Pseudomonas aeruginosa dppA5 Probable di/tripeptide-binding protein 5

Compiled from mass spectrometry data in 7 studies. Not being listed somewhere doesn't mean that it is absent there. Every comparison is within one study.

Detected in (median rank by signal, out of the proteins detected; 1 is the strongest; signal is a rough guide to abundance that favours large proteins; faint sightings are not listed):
pellicle biofilm: #110 of 1800 (1 study)
cultured cells: #890 of 2600 (6 studies, 450 to 1300)

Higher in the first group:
6 h vs 1 h of growth, in Pseudomonas aeruginosa PA14 liquid cultures: 1.8x (n=4)
10 h vs 1 h of growth, in Pseudomonas aeruginosa PA14 liquid cultures: 1.7x (n=4)

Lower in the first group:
nutrient-replete growth vs 48 h nitrogen starvation, in Pseudomonas aeruginosa UCBPP-PA14 cells in MOPS minimal medium: 2.2x (n=4)